# Mus musculus Parp8, Protein mono-ADP-ribosyltransferase PARP8

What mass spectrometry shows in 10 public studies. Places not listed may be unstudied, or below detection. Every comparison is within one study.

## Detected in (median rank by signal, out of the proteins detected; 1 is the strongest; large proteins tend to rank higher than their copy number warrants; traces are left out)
- urine  rank 790 of 2000 (1 study)
- blood progenitor cells  rank 4800 of 8300 (1 study)
- MIN6 cells  rank 5000 of 8300 (1 study)
- embryonic fibroblasts  rank 5700 of 9000 (1 study)

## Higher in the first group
- CD3/CD28 stimulation for 48 h vs not stimulated, Foxk1 knockout, in CD8+ T cells from wild-type mice: quantified only in KO 48 h (n=4)
- LPS (24 h) vs untreated, in Kdm5b knockout cells, in immortalized adult-derived mouse microglial (IMG) cells: quantified only in KO LPS (n=3)
- 4 weeks vs 1 week of age, in kidney of C57BL/6J mice: 4.2-fold (n=10)
- 4 weeks vs 1 week of age, in liver of C57BL/6J mice: 2.3-fold (n=10)
- CpG vs mock, in MutuDC dendritic cell line from mouse: 2.5-fold (n=3)
- bafilomycin A1 vs mock, in MutuDC dendritic cell line from mouse: 2.6-fold (n=3)

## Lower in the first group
- TLR9 ligand added vs none, in wild-type B cells stimulated with anti-IgM and anti-CD40, in splenic CD23+ B cells from mice, purified and stimulated in vitro: 2.4-fold (n=4)
- TLR9 ligand added vs none, in Rock1 knockout B cells stimulated with anti-IgM and anti-CD40, in splenic CD23+ B cells from mice, purified and stimulated in vitro: 3.5-fold (n=4)

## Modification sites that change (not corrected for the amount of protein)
- S344 phosphorylation (Q3UD82): HBSS starvation (1 h) vs fed DMEM, in ULK1-re-expressing cells, in ULK1/ULK2 double knockout mouse embryonic fibroblasts: 1.5-fold lower (n=5)